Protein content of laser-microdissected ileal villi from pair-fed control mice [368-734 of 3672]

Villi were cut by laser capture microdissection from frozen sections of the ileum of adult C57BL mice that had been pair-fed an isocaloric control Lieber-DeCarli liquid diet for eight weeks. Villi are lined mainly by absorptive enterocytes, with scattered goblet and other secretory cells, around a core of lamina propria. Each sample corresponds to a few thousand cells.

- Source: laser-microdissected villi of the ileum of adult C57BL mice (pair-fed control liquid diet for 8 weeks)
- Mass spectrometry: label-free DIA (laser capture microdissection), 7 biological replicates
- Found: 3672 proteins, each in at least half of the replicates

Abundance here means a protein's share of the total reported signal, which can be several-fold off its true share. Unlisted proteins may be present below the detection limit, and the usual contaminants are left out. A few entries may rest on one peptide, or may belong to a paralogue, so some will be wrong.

- Sptan1 [P16546]  390 ppm
- Syngr2 [O55101]  390 ppm, detected in 6 of 7
- Prdx2 [Q61171]  390 ppm
- Tmem167a [Q9CR64]  390 ppm
- Hyou1 [Q9JKR6]  390 ppm
- Arl1 [P61211]  390 ppm
- Dhx9 [O70133]  390 ppm
- Map3k5 [O35099]  390 ppm
- Atp5f1c [Q91VR2]  380 ppm, detected in 6 of 7
- Srsf5 [O35326]  380 ppm, detected in 6 of 7
- Aoc1 [Q8JZQ5]  380 ppm
- Atad1 [Q9D5T0]  380 ppm
- Abcg2 [Q7TMS5]  380 ppm
- Eppk1 [Q8R0W0]  380 ppm, detected in 6 of 7
- Spcs2 [Q9CYN2]  380 ppm
- Kif5a [P33175]  380 ppm
- Rab2a [P53994]  380 ppm
- Ssr3 [Q9DCF9]  380 ppm
- Myo1c [Q9WTI7]  380 ppm
- Tmem30b [Q8BHG3]  370 ppm
- Ebp [P70245]  370 ppm
- Banf1 [O54962]  370 ppm
- F11r [O88792]  370 ppm
- Anxa5 [P48036]  370 ppm
- Arf4 [P61750]  370 ppm
- Fabp5 [Q05816]  370 ppm
- Bak1 [O08734]  370 ppm
- Cyp2s1 [Q9DBX6]  370 ppm
- Ndufa4 [Q62425]  370 ppm
- Mgst3 [Q9CPU4]  370 ppm
- Rpl34 [Q9D1R9]  370 ppm
- P4hb [P09103]  370 ppm
- Bsg [P18572]  370 ppm
- Etfdh [Q921G7]  370 ppm
- Capza2 [P47754]  360 ppm
- Glrx3 [Q9CQM9]  360 ppm
- Preb [Q9WUQ2]  360 ppm
- Uqcrc2 [Q9DB77]  360 ppm
- Cav1 [P49817]  360 ppm
- Xpnpep2 [B1AVD1]  360 ppm, detected in 6 of 7
- Lclat1 [Q3UN02]  360 ppm
- Fam3b [Q9D309]  360 ppm
- Macroh2a2 [Q8CCK0]  360 ppm
- Gnai3 [Q9DC51]  360 ppm, detected in 6 of 7
- Cept1 [Q8BGS7]  360 ppm
- Idh1 [O88844]  360 ppm
- Rps3a [P97351]  350 ppm
- Tenm1 [Q9WTS4]  350 ppm
- Hsd17b4 [P51660]  350 ppm
- Ces2e [Q8BK48]  350 ppm
- Cpt1a [P97742]  350 ppm
- Trim23 [Q8BGX0]  350 ppm
- Iqgap1 [Q9JKF1]  350 ppm
- Rpl30 [P62889]  340 ppm
- Glod5 [Q9D8I3]  340 ppm
- Agpat2 [Q8K3K7]  340 ppm
- Psap [Q61207]  340 ppm
- Ap1b1 [O35643]  340 ppm
- Myh11 [O08638]  340 ppm
- Tmco1 [Q921L3]  340 ppm
- Afg3l2 [Q8JZQ2]  340 ppm
- Pfn1 [P62962]  340 ppm
- Myo5b [P21271]  340 ppm
- Tkfc [Q8VC30]  340 ppm
- Rps6 [P62754]  330 ppm
- Mep1a [P28825]  330 ppm
- Mfn1 [Q811U4]  330 ppm
- Lmnb2 [P21619]  330 ppm, detected in 6 of 7
- Timm50 [Q9D880]  330 ppm
- Nherf1 [P70441]  330 ppm
- Nid1 [P10493]  330 ppm
- Pkm [P52480]  320 ppm
- Rpl35a [O55142]  320 ppm
- Adgb [G3UZ78]  320 ppm
- Ranbp9 [P69566]  320 ppm
- Anxa3 [O35639]  320 ppm
- Mpc2 [Q9D023]  320 ppm
- Hsd17b12 [O70503]  320 ppm
- Apmap [Q9D7N9]  320 ppm
- Tmpo [Q61029]  320 ppm
- Surf4 [Q64310]  320 ppm
- Mios [Q8VE19]  320 ppm, detected in 6 of 7
- Arl8b [Q9CQW2]  320 ppm
- Dstn [Q9R0P5]  320 ppm
- Vat1 [Q62465]  320 ppm, detected in 6 of 7
- Pdia6 [Q922R8]  320 ppm
- Gsdme [Q9Z2D3]  320 ppm
- Cct6a [P80317]  320 ppm
- Ehd1 [Q9WVK4]  310 ppm
- Cyp2d26 [Q8CIM7]  310 ppm
- Trim28 [Q62318]  310 ppm
- Ehd4 [Q9EQP2]  310 ppm
- Sypl1 [O09117]  310 ppm
- Arf6 [P62331]  310 ppm
- Asah1 [Q9WV54]  310 ppm
- Qpctl [Q8BH73]  300 ppm
- Anxa7 [Q07076]  300 ppm
- Rpl17 [Q9CPR4]  300 ppm
- Samm50 [Q8BGH2]  300 ppm
- Col3a1 [P08121]  300 ppm
- Mtdh [Q80WJ7]  300 ppm
- Iap [P24822]  300 ppm
- Pdlim1 [O70400]  300 ppm
- Rps25 [P62852]  300 ppm
- Fam3d [P97805]  300 ppm
- Pkp2 [Q9CQ73]  300 ppm
- Myo6 [Q64331]  300 ppm
- Hspa1l [P16627]  300 ppm
- Spen [Q62504]  300 ppm, detected in 6 of 7
- Ap2m1 [P84091]  300 ppm
- Ap2a2 [P17427]  300 ppm
- Slc35b1 [P97858]  300 ppm
- Tmem33 [Q9CR67]  300 ppm
- Tecr [Q9CY27]  290 ppm
- Cpd [O89001]  290 ppm
- Zg16 [Q8K0C5]  290 ppm
- Hnrnpm [Q9D0E1]  290 ppm
- Ldha [P06151]  290 ppm
- Itga3 [Q62470]  290 ppm
- Map3k3 [Q61084]  290 ppm
- Cpt2 [P52825]  290 ppm
- Zmpste24 [Q80W54]  290 ppm
- Cavin1 [O54724]  290 ppm
- Des [P31001]  290 ppm
- Cdc42 [P60766]  290 ppm
- Rpl3 [P27659]  290 ppm
- Tor1aip2 [Q8BYU6]  290 ppm
- Nme1 [P15532]  290 ppm
- Myo9b [Q9QY06]  290 ppm
- Arpc4 [P59999]  290 ppm
- Nod2 [Q8K3Z0]  290 ppm
- Cox5a [P12787]  290 ppm
- Kpnb1 [P70168]  280 ppm
- Col12a1 [Q60847]  280 ppm
- Itgb4 [A2A863]  280 ppm
- Aqp1 [Q02013]  280 ppm, detected in 6 of 7
- Apoc3 [P33622]  280 ppm
- Wdr1 [O88342]  280 ppm
- Ywhah [P68510]  280 ppm
- B4galnt1 [Q09200]  280 ppm
- Ggt1 [Q60928]  280 ppm
- Hspa9 [P38647]  280 ppm
- Bdh1 [Q80XN0]  270 ppm
- Erp44 [Q9D1Q6]  270 ppm
- Rpl23 [P62830]  270 ppm
- Mogs [Q80UM7]  270 ppm
- Bod1l [E9Q6J5]  270 ppm
- Atp13a1 [Q9EPE9]  270 ppm
- Psmc1 [P62192]  270 ppm
- Hadhb [Q99JY0]  270 ppm
- Psmc3 [O88685]  270 ppm
- Sec22b [O08547]  270 ppm
- Vps35 [Q9EQH3]  270 ppm
- Stat1 [P42225]  270 ppm
- Mtnd4 [P03911]  270 ppm
- Tkt [P40142]  270 ppm
- Epb41l3 [Q9WV92]  270 ppm
- Rab18 [P35293]  270 ppm
- Prkcsh [O08795]  270 ppm
- Vcp [Q01853]  270 ppm
- Macf1 [Q9QXZ0]  270 ppm
- Pgrmc2 [Q80UU9]  270 ppm
- Eif3c [Q8R1B4]  270 ppm
- Tmem109 [Q3UBX0]  270 ppm, detected in 6 of 7
- Dhrs7b [Q99J47]  270 ppm
- Carmil1 [Q6EDY6]  270 ppm
- Ndufa8 [Q9DCJ5]  260 ppm
- Rps2 [P25444]  260 ppm
- Cand1 [Q6ZQ38]  260 ppm
- Kras [P32883]  260 ppm
- Hnrnpc [Q9Z204]  260 ppm
- Ndufs3 [Q9DCT2]  260 ppm
- Eea1 [Q8BL66]  260 ppm
- Psme1 [P97371]  260 ppm
- Acadvl [P50544]  260 ppm
- Rps7 [P62082]  260 ppm, detected in 6 of 7
- Rpl9 [P51410]  260 ppm
- Ndufa9 [Q9DC69]  260 ppm
- Hm13 [Q9D8V0]  260 ppm
- Rpl24 [Q8BP67]  260 ppm
- Ermp1 [Q3UVK0]  260 ppm
- Gimap4 [Q99JY3]  260 ppm
- Ndufb10 [Q9DCS9]  260 ppm
- Kat6a [Q8BZ21]  250 ppm
- Magt1 [Q9CQY5]  250 ppm
- Elmo3 [Q8BYZ7]  250 ppm
- Psmc4 [P54775]  250 ppm
- Ralb [Q9JIW9]  250 ppm
- Coa3 [Q9D2R6]  250 ppm
- Ca4 [Q64444]  250 ppm
- Rack1 [P68040]  250 ppm
- Lonp1 [Q8CGK3]  250 ppm
- Pdcd6ip [Q9WU78]  250 ppm
- Glg1 [Q61543]  250 ppm
- Ehhadh [Q9DBM2]  250 ppm
- Psmc2 [P46471]  250 ppm
- Sfn [O70456]  250 ppm
- Srrm2 [Q8BTI8]  250 ppm
- Ugt1a1 [Q63886]  250 ppm
- Cps1 [Q8C196]  250 ppm, detected in 6 of 7
- Ogdh [Q60597]  240 ppm
- Heph [Q9Z0Z4]  240 ppm
- Slc25a1 [Q8JZU2]  240 ppm
- Ncl [P09405]  240 ppm
- Hnrnpd [Q60668]  240 ppm
- Rpl28 [P41105]  240 ppm, detected in 6 of 7
- Tmt1b [Q9DD20]  240 ppm
- Hspg2 [Q05793]  240 ppm
- Mettl26 [Q9DCS2]  240 ppm
- Atad3a [Q925I1]  240 ppm
- Dhrs7 [Q9CXR1]  240 ppm
- Vti1b [O88384]  240 ppm
- Chp1 [P61022]  240 ppm
- Cdhr5 [Q8VHF2]  240 ppm
- Tfrc [Q62351]  240 ppm
- Dgat1 [Q9Z2A7]  240 ppm
- Rap2c [Q8BU31]  240 ppm
- Rala [P63321]  240 ppm
- Tomm70 [Q9CZW5]  240 ppm
- Prdx5 [P99029]  240 ppm, detected in 6 of 7
- Stom [P54116]  240 ppm
- Vamp3/Vamp2 [P63024]  240 ppm
- Sdhb [Q9CQA3]  240 ppm
- Mocs3 [A2BDX3]  230 ppm, detected in 6 of 7
- Cers2 [Q924Z4]  230 ppm
- Tm9sf3 [Q9ET30]  230 ppm
- Sptlc2 [P97363]  230 ppm, detected in 6 of 7
- Uso1 [Q9Z1Z0]  230 ppm
- Synj2bp [Q9D6K5]  230 ppm
- Pml [Q60953]  230 ppm
- Eef1g [Q9D8N0]  230 ppm
- Derl1 [Q99J56]  230 ppm
- Tasor2 [Q5DTT3]  230 ppm
- Myh10 [Q61879]  230 ppm
- Plpp3 [Q99JY8]  230 ppm
- Pura [P42669]  230 ppm
- Slc15a1 [Q9JIP7]  230 ppm
- Smpd2 [O70572]  230 ppm
- Tram1 [Q91V04]  230 ppm
- Man2a1 [P27046]  230 ppm
- Aldh1l1 [Q8R0Y6]  230 ppm
- Ctnnb1 [Q02248]  230 ppm
- Rdh11 [Q9QYF1]  230 ppm
- Dctn1 [O08788]  230 ppm, detected in 6 of 7
- Gpd1 [P13707]  230 ppm
- Myo18a [Q9JMH9]  230 ppm
- Abcb4 [P21440]  220 ppm
- Btnl1 [Q7TST0]  220 ppm
- Top1 [Q04750]  220 ppm
- Cfl1 [P18760]  220 ppm
- Vapb [Q9QY76]  220 ppm
- Eps8l2 [Q99K30]  220 ppm
- Psmd11 [Q8BG32]  220 ppm
- Cd99 [Q8VCN6]  220 ppm
- Ran [P62827]  220 ppm
- Alg5 [Q9DB25]  220 ppm
- Aco2 [Q99KI0]  220 ppm
- Tmx3 [Q8BXZ1]  220 ppm
- P01878 Ig alpha chain C region  220 ppm
- Ap2s1 [P62743]  220 ppm
- Opa1 [P58281]  220 ppm
- Psmc6 [P62334]  220 ppm
- Slc3a1 [Q91WV7]  220 ppm
- Rhog [P84096]  220 ppm
- Npc1l1 [Q6T3U4]  220 ppm
- Dnajb11 [Q99KV1]  220 ppm
- Chmp2a [Q9DB34]  220 ppm
- Gcn1 [E9PVA8]  220 ppm
- Lum [P51885]  220 ppm
- Cct8 [P42932]  220 ppm
- Hdlbp [Q8VDJ3]  220 ppm
- Adam10 [O35598]  220 ppm
- Tmem45b [Q8VCZ2]  220 ppm
- Tapbpl [Q8VD31]  210 ppm
- Mov10 [P23249]  210 ppm
- Sar1b [Q9CQC9]  210 ppm, detected in 6 of 7
- Col18a1 [P39061]  210 ppm
- Plcd1 [Q8R3B1]  210 ppm
- Nucb1 [Q02819]  210 ppm
- Mapk3 [Q63844]  210 ppm
- Rps23 [P62267]  210 ppm
- Cds1 [P98191]  210 ppm, detected in 6 of 7
- Stx8 [O88983]  210 ppm
- Mgat4c [Q9D306]  210 ppm
- Hsd17b2 [P51658]  210 ppm
- Mpc1 [P63030]  210 ppm
- Psmd13 [Q9WVJ2]  210 ppm
- Cul3 [Q9JLV5]  210 ppm
- Nomo1 [Q6GQT9]  210 ppm
- Gpr107 [Q8BUV8]  210 ppm
- Myl9 [Q9CQ19]  210 ppm
- Pgd [Q9DCD0]  210 ppm
- Casp1 [P29452]  210 ppm
- Numa1 [E9Q7G0]  210 ppm
- Gpat3 [Q8C0N2]  210 ppm, detected in 6 of 7
- Prpf3 [Q922U1]  210 ppm
- Lyz1 [P17897]  210 ppm
- Acaa1a [Q921H8]  210 ppm
- Emc1 [Q8C7X2]  210 ppm, detected in 6 of 7
- Kif5b [Q61768]  210 ppm
- Hsd11b2 [P51661]  210 ppm
- Clta [O08585]  200 ppm
- Clca4a [Q6Q473]  200 ppm
- Sec11c [Q9D8V7]  200 ppm
- Sdha [Q8K2B3]  200 ppm
- Mdh2 [P08249]  200 ppm
- Cd44 [P15379]  200 ppm
- Tomm22 [Q9CPQ3]  200 ppm
- Rab14 [Q91V41]  200 ppm
- Abcd1 [P48410]  200 ppm
- Anxa1 [P10107]  200 ppm
- Hspd1 [P63038]  200 ppm
- Itga2 [Q62469]  200 ppm
- Pafah1b1 [P63005]  200 ppm
- Plcb3 [P51432]  200 ppm
- Plxnb2 [B2RXS4]  200 ppm
- Trpm4 [Q7TN37]  200 ppm
- Snx1 [Q9WV80]  200 ppm
- Rpsa [P14206]  200 ppm
- Copg1 [Q9QZE5]  200 ppm
- Pcyt1a [P49586]  200 ppm, detected in 6 of 7
- Slc12a7 [Q9WVL3]  200 ppm, detected in 6 of 7
- Hspa1b/Hspa1a [P17879]  200 ppm
- Vmp1 [Q99KU0]  200 ppm, detected in 6 of 7
- Ptprc [P06800]  200 ppm
- Tmem205 [Q91XE8]  200 ppm
- Irgm1 [Q60766]  200 ppm
- Galnt7 [Q80VA0]  190 ppm
- Srprb [P47758]  190 ppm
- Fam3c [Q91VU0]  190 ppm
- Tmx1 [Q8VBT0]  190 ppm, detected in 6 of 7
- Atp8b1 [Q148W0]  190 ppm
- Nup210 [Q9QY81]  190 ppm
- Sult1b1 [Q9QWG7]  190 ppm, detected in 6 of 7
- Snap23 [O09044]  190 ppm
- Stx12 [Q9ER00]  190 ppm
- Man2a2 [Q8BRK9]  190 ppm
- Prpf8 [Q99PV0]  190 ppm
- Uba1 [Q02053]  190 ppm
- Tep1 [P97499]  190 ppm
- Cox7a1 [P56392]  190 ppm
- Cd38 [P56528]  190 ppm
- Smim24 [Q0VG18]  190 ppm
- Ppp2r1a [Q76MZ3]  190 ppm
- Micu2 [Q8CD10]  190 ppm
- Lamtor1 [Q9CQ22]  190 ppm
- Ergic3 [Q9CQE7]  190 ppm
- Slc16a1 [P53986]  190 ppm
- Rps17 [P63276]  190 ppm
- Tmem14c [Q9CQN6]  190 ppm
- Clint1 [Q99KN9]  190 ppm
- Ptgs1 [P22437]  190 ppm
- Tmbim6 [Q9D2C7]  190 ppm
- Eef1d [P57776]  190 ppm
- Emilin1 [Q99K41]  190 ppm
- Rtn3 [Q9ES97]  190 ppm
- H2-DMa [P28078]  190 ppm
- Ubr4 [A2AN08]  190 ppm
- Kiaa0319l [Q8K135]  190 ppm
- Snap29 [Q9ERB0]  190 ppm, detected in 6 of 7
- Ifngr1 [P15261]  190 ppm, detected in 6 of 7
- Abca17 [E9PX95]  190 ppm
- Copb2 [O55029]  190 ppm
- Ndufb8 [Q9D6J5]  190 ppm
- Ruvbl2 [Q9WTM5]  190 ppm, detected in 6 of 7
- Ruvbl1 [P60122]  190 ppm
- Eef1b [O70251]  190 ppm, detected in 6 of 7